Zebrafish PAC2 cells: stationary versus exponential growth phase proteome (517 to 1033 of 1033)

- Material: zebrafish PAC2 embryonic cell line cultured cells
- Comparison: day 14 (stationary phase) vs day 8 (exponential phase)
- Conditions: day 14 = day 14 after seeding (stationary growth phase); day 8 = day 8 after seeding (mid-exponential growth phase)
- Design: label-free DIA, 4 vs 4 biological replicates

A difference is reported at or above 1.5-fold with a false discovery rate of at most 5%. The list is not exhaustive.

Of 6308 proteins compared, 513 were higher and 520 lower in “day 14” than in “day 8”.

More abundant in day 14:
Gene	Description	Fold
adam10a	Disintegrin and metalloproteinase domain-containing protein 10	1.8x
wdr45	WD repeat domain phosphoinositide-interacting protein 4	1.8x
cutc	Copper homeostasis protein cutC homolog	1.8x
tpd52l2b	Tpd52 like 2b isoform X10	1.8x
spina	Spindlin-1	1.8x
rps6ka1	Ribosomal protein S6 kinase a, polypeptide 1	1.8x
appl1	DCC-interacting protein 13-alpha	1.8x
mvp	Major vault protein	1.8x
A0A8M6Z9Q6		1.8x
mhc1uba	Major histocompatibility complex class I UBA precursor	1.8x
thnsl2	Threonine synthase-like 2	1.8x
l3mbtl1b	Lethal(3)malignant brain tumor-like protein 3 isoform X2	1.8x
acsl4b	long-chain-fatty-acid--CoA ligase	1.8x
ncam1a	NCAM	1.8x
cnpy1	Protein canopy-1	1.8x
c7a	Complement component C7	1.8x
dysf	Dysferlin	1.8x
ass1	Argininosuccinate synthase	1.8x
lactb2	Endoribonuclease LACTB2	1.8x
cd68	Macrosialin	1.8x
gnsb	N-acetylglucosamine-6-sulfatase	1.8x
akt1s1	AKT1 substrate 1 (proline-rich)	1.8x
jak1	Tyrosine-protein kinase JAK1	1.8x
lrp1ab	Low-density lipoprotein receptor-related protein 1 isoform X1	1.8x
hp1bp3	Heterochromatin protein 1-binding protein 3	1.8x
smdt1b	Essential MCU regulator, mitochondrial	1.8x
tstd1	Si:dkey-34l15.1	1.7x
ndufs8a	NADH dehydrogenase [ubiquinone] iron-sulfur protein 8, mitochondrial	1.7x
mxa	Interferon-induced GTP-binding protein MxA	1.7x
si:ch211-91p5.3	Si:ch211-91p5.3	1.7x
zftraf1	Zinc finger TRAF-type-containing protein 1	1.7x
sdhdb	Succinate dehydrogenase [ubiquinone] cytochrome b small subunit B, mitochondrial	1.7x
tmem176	Transmembrane protein 176	1.7x
si:ch1073-291c23.2	Si:ch1073-291c23.2	1.7x
rgn	Regucalcin	1.7x
si:busm1-57f23.1	Si:busm1-57f23.1	1.7x
anxa3b	Annexin	1.7x
akr1b1.2	aldose reductase	1.7x
arpc5b	Actin-related protein 2/3 complex subunit 5	1.7x
pdcd4a	Programmed cell death protein 4	1.7x
adam8b	ADAM metallopeptidase domain 8b	1.7x
coq10b	Coenzyme Q-binding protein COQ10 homolog B, mitochondrial	1.7x
LOC101885612	Si:ch73-42p12.2	1.7x
tmcc3	Transmembrane and coiled-coil domain family 3	1.7x
nras	GTPase NRas	1.7x
fam171a1	Protein FAM171A1 isoform X1	1.7x
kdelr3	ER lumen protein-retaining receptor 3	1.7x
ccl44	Chemokine (C-C motif) ligand 44	1.7x
A0A8M3AP85		1.7x
sorbs3	Vinexin	1.7x
psmb8a	Proteasome subunit beta	1.7x
sccpdhb	Saccharopine dehydrogenase-like oxidoreductase	1.7x
stk16	non-specific serine/threonine protein kinase	1.7x
parp12a	Poly (ADP-ribose) polymerase family, member 12a	1.7x
pid1	PTB-containing, cubilin and LRP1-interacting protein	1.7x
fam114a1	Fam114a1 protein	1.7x
glipr2l	Golgi-associated plant pathogenesis-related protein 1	1.7x
MLC3SM	Myosin light chain alkali, smooth-muscle isoform	1.7x
fbxo21	F-box only protein 21	1.7x
spata20	Spermatogenesis-associated 20	1.7x
ogal	protein O-GlcNAcase	1.7x
etfdh	Electron transfer flavoprotein-ubiquinone oxidoreductase	1.7x
pargl	poly(ADP-ribose) glycohydrolase	1.7x
dnajc3b	DnaJ homolog subfamily C member 3	1.7x
gpx7	Glutathione peroxidase	1.7x
timm13	Mitochondrial import inner membrane translocase subunit Tim13	1.7x
praf2	PRA1 family protein	1.7x
cisd2	CDGSH iron-sulfur domain-containing protein 2	1.7x
A0A8M9PW37		1.7x
pter	N-acetyltaurine hydrolase	1.7x
gtf2a1	General transcription factor IIA, 1	1.7x
ankrd16	Ankyrin repeat domain-containing protein 16	1.7x
ak4	Adenylate kinase 4, mitochondrial	1.7x
A0A8M9QF30		1.7x
map2	Microtubule-associated protein	1.7x
prkcsh	Glucosidase 2 subunit beta	1.7x
banf1	Barrier-to-autointegration factor	1.7x
rnf213a	E3 ubiquitin-protein ligase rnf213-alpha	1.7x
galcb	Galactocerebrosidase	1.7x
runx1	Runt-related transcription factor	1.7x
clpp	ATP-dependent Clp protease proteolytic subunit	1.7x
ptges	Prostaglandin E synthase	1.7x
si:dkey-240h12.4	Death-associated protein kinase 2	1.7x
ldlra	Low density lipoprotein receptor a	1.7x
ctsz	Cathepsin Z	1.7x
dpp7	Dipeptidyl peptidase 2	1.7x
macrod1	ADP-ribose glycohydrolase MACROD1	1.7x
scinlb	Macrophage-capping protein	1.7x
si:dkey-224e22.2	Beta-galactosidase	1.7x
A0A8M3AQ00		1.7x
pcxa	Pyruvate carboxylase	1.7x
ndufs6	NADH dehydrogenase [ubiquinone] iron-sulfur protein 6, mitochondrial	1.7x
ppt1	Palmitoyl-protein thioesterase 1	1.7x
rplp2a	Large ribosomal subunit protein P2	1.7x
pgrmc2	Membrane-associated progesterone receptor component 2	1.6x
mapre2	Microtubule-associated protein RP/EB family member 2	1.6x
atg9a	Autophagy-related protein 9	1.6x
si:ch211-140m22.7	ATP synthase peripheral stalk subunit F6, mitochondrial	1.6x
paip2b	Polyadenylate-binding protein-interacting protein 2B	1.6x
dap	Death-associated protein 1 homolog	1.6x
sema4c	Semaphorin-4C precursor	1.6x
prss59	Serine protease 16	1.6x
zgc:173729	Serpin B6	1.6x
psmb9a	Proteasome subunit beta	1.6x
ndufa12	NADH dehydrogenase [ubiquinone] 1 alpha subcomplex subunit 12	1.6x
slc43a3b	Solute carrier family 43 member 3b	1.6x
tspan7	Tetraspanin	1.6x
anxa11b	Annexin	1.6x
gig2e	Gig2-like protein DreE	1.6x
arfip1	Arfaptin-1 isoform X1	1.6x
si:ch211-183d21.1	Si:ch211-183d21.1	1.6x
polr3f	DNA-directed RNA polymerase III subunit RPC6	1.6x
gstt1a	glutathione transferase	1.6x
edem1	alpha-1,2-Mannosidase	1.6x
cdh11	Cadherin 11, osteoblast	1.6x
derl2	Derlin	1.6x
fkbp7	peptidylprolyl isomerase	1.6x
A0A8M2B821		1.6x
atp5l	ATP synthase subunit g	1.6x
pdlim4	PDZ and LIM domain protein 4	1.6x
vkorc1l1	vitamin-K-epoxide reductase (warfarin-sensitive)	1.6x
ggcx	Vitamin K-dependent gamma-carboxylase	1.6x
add3a	Adducin 3 (gamma) a	1.6x
kctd12.2	Potassium channel tetramerisation domain-containing 12.2	1.6x
wdfy1	WD repeat and FYVE domain-containing 1	1.6x
ptpn23b	Protein tyrosine phosphatase, non-receptor type 23, b	1.6x
pdp1	[Pyruvate dehydrogenase [acetyl-transferring]]-phosphatase 1, mitochondrial	1.6x
ak1	Adenylate kinase isoenzyme 1	1.6x
zgc:77929	UPF0669 protein C6orf120 homolog	1.6x
ltbp3	Latent-transforming growth factor beta-binding protein 3 isoform X3	1.6x
npl	N-acetylneuraminate lyase	1.6x
kank1b	KN motif and ankyrin repeat domain-containing protein 1b isoform X1	1.6x
hephl1a	ferroxidase	1.6x
colgalt1a	procollagen galactosyltransferase	1.6x
aldh3a2b	Aldehyde dehydrogenase	1.6x
coasy	Bifunctional coenzyme A synthase	1.6x
pcdh1gb2	Protocadherin cluster 1 gamma 5	1.6x
tmem263	Transmembrane protein 263	1.6x
slc25a21	Mitochondrial 2-oxodicarboxylate carrier	1.6x
ndufv2	NADH dehydrogenase [ubiquinone] flavoprotein 2, mitochondrial	1.6x
micos10	MICOS complex subunit MIC10	1.6x
cpne3	Copine-3	1.6x
prkcab	Protein kinase C	1.6x
wdr91	WD repeat-containing protein 91	1.6x
psmb12	Proteasome subunit beta	1.6x
ciao1	Probable cytosolic iron-sulfur protein assembly protein ciao1	1.6x
A0A8M9PM25		1.6x
si:rp71-36a1.3	Uncharacterized protein si:rp71-36a1.3	1.6x
oplah	5-oxoprolinase	1.6x
cmtm6	CKLF-like MARVEL transmembrane domain-containing 6	1.6x
A0A8M1RTL2		1.6x
ano10b	Anoctamin	1.6x
fstl1b	Follistatin-related protein 1	1.6x
si:dkey-24l11.2	Nucleoporin NUP42	1.6x
cbr1	carbonyl reductase (NADPH)	1.6x
lima1b	Uncharacterized protein lima1b isoform X1	1.6x
polb	DNA polymerase beta	1.6x
depdc5	GATOR1 complex protein DEPDC5 isoform X5	1.6x
stc2a	Stanniocalcin	1.6x
ndufv3	NADH dehydrogenase [ubiquinone] flavoprotein 3, mitochondrial isoform X2	1.6x
nme9	Thioredoxin domain-containing protein 6 isoform X1	1.6x
A0A8M3ATA5		1.6x
me3	Malic enzyme	1.6x
fahd2a	Fumarylacetoacetate hydrolase domain-containing protein 2A	1.6x
lmcd1	LIM and cysteine-rich domains 1	1.6x
ifit12	Interferon-induced protein with tetratricopeptide repeats 12	1.6x
isoc2	Isochorismatase domain-containing protein 2	1.6x
svild	Supervillin d	1.6x
hint2	Hint2 protein	1.6x
si:ch211-74m13.1	Intercellular adhesion molecule 1 isoform X2	1.6x
gpsm1b	AGS3	1.6x
puraa	Pur-alpha	1.6x
A0A8M9QDR3		1.6x
liph	Lipase member H	1.6x
ada	Adenosine deaminase	1.6x
lygl1	Lysozyme g	1.6x
A0A8M2BJG8		1.6x
A0A8M9P595		1.6x
atf7a	Atf7a	1.6x
meak7	MTOR-associated protein MEAK7	1.6x
fkbp10b	peptidylprolyl isomerase	1.6x
stat6	Signal transducer and activator of transcription	1.6x
sdhc	Succinate dehydrogenase cytochrome b560 subunit, mitochondrial	1.6x
ro60	Zgc:123046	1.6x
nipsnap3a	Nipsnap homolog 3A (C. elegans)	1.6x
crbn	Protein cereblon	1.6x
adpgk	ADP-dependent glucokinase	1.6x
lratb.1	Si:ch73-132f6.5	1.6x
macroh2a2	Core histone macro-H2A	1.6x
dbn1	Drebrin	1.6x
alg6	Alpha-1,3-glucosyltransferase	1.5x
lhpp	Phospholysine phosphohistidine inorganic pyrophosphate phosphatase	1.5x
pycr1a	Pyrroline-5-carboxylate reductase	1.5x
psmb13a	Proteasome subunit beta	1.5x
clu	Clusterin	1.5x
ndufs3	NADH dehydrogenase [ubiquinone] iron-sulfur protein 3, mitochondrial	1.5x
tgfbr3	Transforming growth factor beta receptor III	1.5x
erp44	Endoplasmic reticulum protein 44	1.5x
pygma	Alpha-1,4 glucan phosphorylase	1.5x
pygb	Alpha-1,4 glucan phosphorylase	1.5x
cog3	Conserved oligomeric Golgi complex subunit 3	1.5x
pir	Pirin	1.5x
ubtfl	Upstream binding transcription factor, like isoform X5	1.5x
psmf1	Proteasome inhibitor PI31 subunit	1.5x
cyb5d2	Neuferricin	1.5x
agla	Glycogen debranching enzyme	1.5x
cbr1l	carbonyl reductase (NADPH)	1.5x
hmox2a	Heme oxygenase	1.5x
appl2	DCC-interacting protein 13-beta	1.5x
tmt1a.1	Methyltransferase like 7A	1.5x
sec13	Protein SEC13 homolog	1.5x
pdk1	Protein-serine/threonine kinase	1.5x
chdh	Choline dehydrogenase	1.5x
kyat1	Kynurenine aminotransferase 1	1.5x
fhl2a	Four and a half LIM domains 2a	1.5x
nucks1a	Nuclear casein kinase and cyclin-dependent kinase substrate 1	1.5x
ddx17	RNA helicase	1.5x
abhd12	Lysophosphatidylserine lipase ABHD12	1.5x
naxe	NAD(P)H-hydrate epimerase	1.5x
wdr81	WD repeat-containing protein 81	1.5x
pdk4	Protein-serine/threonine kinase	1.5x
A0A8M1RT39		1.5x
acaa1	3-ketoacyl-CoA thiolase, peroxisomal	1.5x
renbp	N-acylglucosamine 2-epimerase	1.5x
cd81a	Tetraspanin	1.5x
gbp2	Guanylate-binding protein 2	1.5x
crata	Carnitine O-acetyltransferase	1.5x
pgls	6-phosphogluconolactonase	1.5x
dhrs13a.3	Zgc:101719	1.5x
ndufs7	NADH dehydrogenase [ubiquinone] iron-sulfur protein 7, mitochondrial	1.5x
ndufs1	NADH-ubiquinone oxidoreductase 75 kDa subunit, mitochondrial	1.5x
arpin	Arpin	1.5x
calua	Calumenin-A	1.5x
LOC103909810	von Willebrand factor A domain-containing protein 5A	1.5x
fkbp1ab	peptidylprolyl isomerase	1.5x
sfxn3	Sidoreflexin	1.5x
mroh1	Maestro heat-like repeat family member 1	1.5x
cybrd1	Plasma membrane ascorbate-dependent reductase CYBRD1	1.5x
A0A8M9PXG7		1.5x
thbs1b	Thrombospondin-1	1.5x
fdxr	NADPH:adrenodoxin oxidoreductase, mitochondrial	1.5x
cops8	COP9 signalosome complex subunit 8	1.5x
colgalt1	Procollagen galactosyltransferase 1	1.5x
ube2f	NEDD8-conjugating enzyme UBE2F	1.5x
farp2	FERM, ARHGEF and pleckstrin domain-containing protein 2	1.5x
gmppaa	Mannose-1-phosphate guanylyltransferase regulatory subunit alpha-A	1.5x
nutf2l	Nuclear transport factor 2	1.5x
crtc3	CREB-regulated transcription coactivator 3 isoform X1	1.5x
mul3	RING-type E3 ubiquitin transferase	1.5x
slc35f6	Solute carrier family 35 member F6	1.5x
ctsk	Cathepsin K	1.5x
hacl1	2-hydroxyacyl-CoA lyase 1	1.5x
erap1a	Aminopeptidase	1.5x
diablob	Direct IAP-binding protein with low pI	1.5x
sec61g	Protein transport protein Sec61 subunit gamma	1.5x
A0A8M6Z144		1.5x
l3hypdh	trans-L-3-hydroxyproline dehydratase	1.5x
cratb	Carnitine O-acetyltransferase b	1.5x

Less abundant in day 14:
Gene	Description	Fold
kras	small monomeric GTPase	1.9x
rfc5	Activator 1 subunit 5	1.9x
plat	Plasminogen activator	1.9x
tsr2	Pre-rRNA-processing protein TSR2 homolog	1.9x
chek1	Serine/threonine-protein kinase CHK1	1.9x
pak1ip1	p21-activated protein kinase-interacting protein 1-like	1.9x
acox1	Acyl-coenzyme A oxidase	1.9x
raph1b	Ras-associated and pleckstrin homology domains-containing protein 1b isoform 1	1.9x
lrrc15	Leucine rich repeat containing 15	1.8x
ppp4r3b	Serine/threonine-protein phosphatase 4 regulatory subunit 3	1.8x
rsl24d1	Probable ribosome biogenesis protein RLP24	1.8x
chkb	Ethanolamine kinase	1.8x
naa40	N-alpha-acetyltransferase 40	1.8x
nsun5	28S rRNA (Cytosine-C(5))-methyltransferase isoform X2	1.8x
f3a	Tissue factor	1.8x
ssrp1a	FACT complex subunit SSRP1	1.8x
stmn1a	Stathmin	1.8x
wdr12	Ribosome biogenesis protein wdr12	1.8x
A0A8M3B539		1.8x
sipa1l3	Signal-induced proliferation-associated 1-like 3	1.8x
chek2	Serine/threonine-protein kinase Chk2 isoform X1	1.8x
bud23	18S rRNA (guanine-N(7))-methyltransferase	1.8x
myo10l3	Unconventional myosin-X isoform X1	1.8x
ntn1a	Netrin-1	1.8x
larp1	La-related protein 1 isoform X2	1.8x
pcdh1b	Protocadherin 1b	1.8x
mfge8b	Milk fat globule EGF and factor V/VIII domain-containing b	1.8x
f3b	Tissue factor	1.8x
yrdc	Threonylcarbamoyl-AMP synthase	1.8x
plxna1b	Plexin-A1	1.8x
orc3	Origin recognition complex subunit 3	1.8x
spc24	Kinetochore protein Spc24	1.8x
kctd5a	BTB/POZ domain-containing protein KCTD5a	1.8x
nat10	RNA cytidine acetyltransferase	1.8x
bysl	Bystin	1.8x
pdap1a	Pdgfa-associated protein 1a	1.8x
mcm7	DNA replication licensing factor MCM7	1.8x
cactin	Splicing factor Cactin	1.8x
qtrt2	Queuine tRNA-ribosyltransferase accessory subunit 2	1.8x
zpr1	Zinc finger protein ZPR1	1.8x
map7d1b	MAP7 domain-containing protein 1b isoform X2	1.8x
scarb2b	Lysosome membrane protein 2 isoform X1	1.8x
ctps1a	CTP synthase	1.8x
AK6	Adenylate kinase isoenzyme 6	1.8x
esf1	ESF1 homolog	1.8x
ube2j1	Ubiquitin-conjugating enzyme E2 J1	1.8x
psme3	Proteasome activator complex subunit 3	1.8x
ano5b	Anoctamin	1.8x
shmt1	Serine hydroxymethyltransferase	1.8x
mdn1	Midasin	1.8x
pold1	DNA polymerase	1.8x
palld	Palladin	1.8x
kalrnb	Kalirin RhoGEF kinase b	1.8x
carhsp1	Calcium-regulated heat-stable protein 1	1.8x
rrp8	Ribosomal RNA-processing protein 8	1.8x
rfc4	Replication factor C subunit 4	1.8x
lss	Terpene cyclase/mutase family member	1.8x
dhrs12	Dehydrogenase/reductase SDR family member 12	1.8x
g3bp1	Ras GTPase-activating protein-binding protein 1 isoform X1	1.8x
ddx55	ATP-dependent RNA helicase DDX55	1.7x
ube2g1a	Ubiquitin-conjugating enzyme E2 G1	1.7x
mrto4	Ribosome assembly factor mrt4	1.7x
nol11	Nucleolar protein 11-like	1.7x
mcm2	DNA replication licensing factor MCM2	1.7x
mcm3	DNA replication licensing factor MCM3	1.7x
larp4aa	La ribonucleoprotein 4Aa	1.7x
nop14	Nop14-like	1.7x
pla2g4a	Cytosolic phospholipase A2	1.7x
rangap1b	Ran GTPase-activating protein 1	1.7x
polr1e	DNA-directed RNA polymerase I subunit RPA49	1.7x
dkk2	Dickkopf-related protein 2 precursor	1.7x
polr2h	DNA-directed RNA polymerases I, II, and III subunit RPABC3	1.7x
hgh1	Protein HGH1 homolog	1.7x
A0A8M9QJJ8		1.7x
dph1	2-(3-amino-3-carboxypropyl)histidine synthase subunit 1	1.7x
mcm4	DNA replication licensing factor MCM4	1.7x
dcun1d5	DCN1-like protein	1.7x
tagln3b	Transgelin	1.7x
zbtb33	Transcriptional regulator Kaiso	1.7x
rnaseh2a	Ribonuclease	1.7x
dnajc9	DnaJ homolog subfamily C member 9	1.7x
A0A8M9Q0W5		1.7x
dhfr	dihydrofolate reductase	1.7x
fsaf1	Uncharacterized protein C1orf131 homolog	1.7x
mcm6	DNA replication licensing factor MCM6	1.7x
helb	DNA helicase B	1.7x
orc5	Origin recognition complex subunit 5	1.7x
ctnnd2b	Catenin delta-2b isoform X6	1.7x
gne	Bifunctional UDP-N-acetylglucosamine 2-epimerase/N-acetylmannosamine kinase	1.7x
smarcal1	SWI/SNF-related matrix-associated actin-dependent regulator of chromatin subfamily A-like protein 1	1.7x
mdp1	Magnesium-dependent phosphatase 1	1.7x
mvk	Mevalonate kinase	1.7x
dync2li1	Cytoplasmic dynein 2 light intermediate chain 1	1.7x
ENSBTAP00000021497		1.7x
rab27a	small monomeric GTPase	1.7x
marcksb	Myristoylated alanine-rich C-kinase substrate	1.7x
sbno1	Protein strawberry notch homolog 1	1.7x
zgc:110782	Uncharacterized protein LOC541358	1.7x
cd248a	CD248 molecule, endosialin a	1.7x
tead3b	TEA domain family member 3 b isoform X2	1.7x
trmt1	tRNA (guanine(26)-N(2))-dimethyltransferase	1.7x
slit3	Slit homolog 3 (Drosophila)	1.7x
stxbp6	Syntaxin-binding protein 6	1.7x
A0A8M1Q7X2		1.7x
tbc1d15	TBC1 domain family member 15	1.7x
pank1b	pantothenate kinase	1.7x
cad	Multifunctional protein CAD	1.7x
eif4g2a	Eukaryotic translation initiation factor 4 gamma 2	1.7x
nip7	60S ribosome subunit biogenesis protein NIP7 homolog	1.7x
nol6	Nucleolar protein 6	1.7x
nmd3	60S ribosomal export protein NMD3	1.7x
mcm5	DNA replication licensing factor MCM5	1.7x
hmga2	High mobility group AT-hook 2	1.7x
hsd17b7	3-keto-steroid reductase/17-beta-hydroxysteroid dehydrogenase 7	1.7x
rimklb	Beta-citrylglutamate synthase B	1.7x
ppm1g	Protein phosphatase 1G	1.7x
rif1	Telomere-associated protein RIF1 isoform X2	1.7x
caprin1b	Caprin-1b isoform X2	1.7x
itchb	E3 ubiquitin-protein ligase	1.7x
ube2q2	E2 ubiquitin-conjugating enzyme	1.7x
smyd2a	N-lysine methyltransferase SMYD2-A	1.7x
gtpbp10	GTP-binding protein 10	1.6x
zng1	Zinc-regulated GTPase metalloprotein activator 1	1.6x
bop1	Ribosome biogenesis protein bop1	1.6x
cab39l1	Cab39 protein	1.6x
uap1	UDP-N-acetylhexosamine pyrophosphorylase	1.6x
eef1akmt1	EEF1A lysine methyltransferase 1	1.6x
mrps33	Small ribosomal subunit protein mS33	1.6x
ezrb	Ezrin	1.6x
zgc:174863	Uncharacterized protein isoform X1	1.6x
marcksa	Myristoylated alanine-rich C-kinase substrate	1.6x
stxbp2	Syntaxin-binding protein 2	1.6x
prr36b	Uncharacterized protein prr36b	1.6x
exosc5	Exosome complex component RRP46	1.6x
prodha	Proline dehydrogenase	1.6x
trip13	Pachytene checkpoint protein 2 homolog	1.6x
dclk2a	Serine/threonine-protein kinase DCLK2	1.6x
txndc9	Thioredoxin domain-containing protein 9	1.6x
aaas	Achalasia, adrenocortical insufficiency, alacrimia	1.6x
coa7	Cytochrome c oxidase assembly factor 7	1.6x
psme3ip1	PSME3-interacting protein isoform X2	1.6x
tgfbr2b	TGF-beta receptor type-2	1.6x
nr2f6b	Nuclear receptor subfamily 2 group F member 6	1.6x
dusp12	Dual specificity protein phosphatase 12	1.6x
sptlc2a	serine C-palmitoyltransferase	1.6x
pkp3a	Plakophilin-3a isoform X2	1.6x
arhgef10	Rho guanine nucleotide exchange factor 10	1.6x
si:dkey-251i10.3	Uncharacterized protein isoform X1	1.6x
hdlbpb	Vigilin	1.6x
ipo13b	Importin-13	1.6x
pard6a	Partitioning defective 6 alpha	1.6x
spag7	Sperm-associated antigen 7 homolog	1.6x
nup58	Nucleoporin p58/p45 isoform X2	1.6x
wdr43	KIAA0007-like protein	1.6x
slc7a5	Large neutral amino acids transporter small subunit 1	1.6x
trio	Triple functional domain protein	1.6x
nup88	Nucleoporin 88	1.6x
plex9.1	exodeoxyribonuclease III	1.6x
rasa2	Ras GTPase-activating protein 2 isoform X1	1.6x
nos1apa	Carboxyl-terminal PDZ ligand of neuronal nitric oxide synthase protein	1.6x
nolc1	Nucleolar and coiled-body phosphoprotein 1	1.6x
dus2	Dihydrouridine synthase 2	1.6x
wdr44	WD repeat-containing protein 44	1.6x
hsp70l	Heat shock cognate 71 kDa protein	1.6x
aar2	Protein AAR2 homolog	1.6x
cab39	Calcium-binding protein 39	1.6x
sbf2	Myotubularin-related protein 13 isoform X2	1.6x
atxn10	Ataxin-10	1.6x
mkln1	Mkln1 protein	1.6x
pus7	Pseudouridylate synthase 7 homolog	1.6x
nap1l1	Nucleosome assembly protein 1-like 1 isoform X1	1.6x
dnajc2	DnaJ homolog subfamily C member 2	1.6x
supt16h	FACT complex subunit	1.6x
topbp1	DNA topoisomerase 2-binding protein 1	1.6x
rrp1	Ribosomal RNA processing protein 1 homolog A	1.6x
asf1bb	Histone chaperone asf1b-B	1.6x
hspa4a	Heat shock 70 kDa protein 4a	1.6x
A0A8M6Z447		1.6x
rpusd2	Pseudouridylate synthase RPUSD2	1.6x
cacybp	Calcyclin-binding protein	1.6x
ctu2	Cytoplasmic tRNA 2-thiolation protein 2	1.6x
sepsecs	O-phosphoseryl-tRNA(Sec) selenium transferase	1.6x
qtrt1	Queuine tRNA-ribosyltransferase catalytic subunit 1	1.6x
mybbp1a	Myb-binding protein 1A-like protein	1.6x
chd1	Chromodomain helicase DNA-binding protein 1	1.6x
slc1a3a	Amino acid transporter	1.6x
psip1a	PC4 and SFRS1 interacting protein 1a	1.6x
cab39l	Calcium-binding protein 39-like	1.6x
trpt1	tRNA 2'-phosphotransferase 1	1.6x
kntc1	Kinetochore-associated protein 1 isoform X2	1.6x
tubb6	Tubulin beta chain	1.6x
akap1b	A kinase (PRKA) anchor protein 1b	1.6x
hspb8	Heat shock protein beta-8	1.6x
rrp9	U3 small nucleolar RNA-interacting protein 2	1.6x
dip2a	Disco-interacting protein 2 homolog A isoform X1	1.6x
stat3	Signal transducer and activator of transcription	1.6x
A0A8M9PUD8		1.6x
rfc1	Replication factor C subunit 1	1.6x
umps	Uridine 5'-monophosphate synthase	1.6x
arih2	RBR-type E3 ubiquitin transferase	1.6x
fj81b03	Uncharacterized protein LOC445149	1.6x
wdr75	WD repeat-containing protein 75	1.6x
npr3	Natriuretic peptide receptor 3	1.6x
A0A8M3AWF9		1.6x
clasrp	CLK4-associating serine/arginine rich protein	1.6x
eed	Polycomb protein eed	1.6x
trub2	Pseudouridylate synthase TRUB2, mitochondrial	1.6x
srpra	SRP receptor subunit alpha	1.6x
pold2	DNA polymerase delta subunit 2	1.5x
eif1axb	Eukaryotic translation initiation factor 4C	1.5x
hspa14	Heat shock 70 kDa protein 14	1.5x
slc29a1a	Equilibrative nucleoside transporter 1a isoform X1	1.5x
surf2	Surfeit locus protein 2	1.5x
tbc1d2	TBC1 domain family member 2A	1.5x
ebf3a	EBF transcription factor 3a	1.5x
rpa1	Replication protein A 70 kDa DNA-binding subunit	1.5x
noc4l	Nucleolar complex protein 4 homolog	1.5x
bcl2l13	BCL2-like 13	1.5x
rfc3	Replication factor C subunit 3	1.5x
rab7b	RAB7b, member RAS oncogene family	1.5x
riok1	Serine/threonine-protein kinase RIO1	1.5x
prkrip1	PRKR-interacting protein 1 homolog	1.5x
A0A8M3AUN4		1.5x
A0A8M6YWU8		1.5x
slc25a28	Mitoferrin-2	1.5x
rbm19	Probable RNA-binding protein 19	1.5x
dpysl5a	Collapsin response mediator protein 5.1	1.5x
dcaf13	DDB1- and CUL4-associated factor 13	1.5x
A0A8M9PT95		1.5x
tbcb	Tbcb protein	1.5x
pdlim5b	PDZ and LIM domain protein 5b isoform 2	1.5x
A0A8M6Z1G5		1.5x
ddx31	ATP-dependent RNA helicase	1.5x
A0A8M9PNQ1		1.5x
utp4	Cirrhosis, autosomal recessive 1A (Cirhin)	1.5x
zc3h13	Zinc finger CCCH domain-containing protein 13	1.5x
morc2	ATPase MORC2	1.5x
mettl13	eEF1A lysine and N-terminal methyltransferase	1.5x
ankle2	Ankyrin repeat and LEM domain-containing protein 2	1.5x
mtdhb	Protein LYRIC isoform X5	1.5x
A0A8M6Z1M3		1.5x
A0A8M9Q4D8		1.5x
myo1ea	Osteoclast-stimulating factor 1	1.5x
dlx3b	Homeobox protein Dlx3b	1.5x
pik3cb	phosphatidylinositol-4,5-bisphosphate 3-kinase	1.5x
acox3	Acyl-coenzyme A oxidase	1.5x
pole3	DNA polymerase epsilon subunit 3	1.5x
polr2eb	DNA-directed RNA polymerases I, II, and III subunit RPABC1	1.5x
exosc10	Exosome complex component 10	1.5x
nifk	MKI67 FHA domain-interacting nucleolar phosphoprotein	1.5x
si:ch211-197l9.2	Microtubule cross-linking factor 2 isoform X1	1.5x
utp3	Something about silencing protein 10	1.5x
lrwd1	Leucine-rich repeat and WD repeat-containing protein 1	1.5x
ddx47	Probable ATP-dependent RNA helicase DDX47	1.5x
paox1	Amine oxidase	1.5x
prkg1b	cGMP-dependent protein kinase	1.5x
cyth1a	Cytohesin-1a isoform X1	1.5x
hmbsa	Porphobilinogen deaminase	1.5x
si:dkey-33c12.4	Si:dkey-33c12.4	1.5x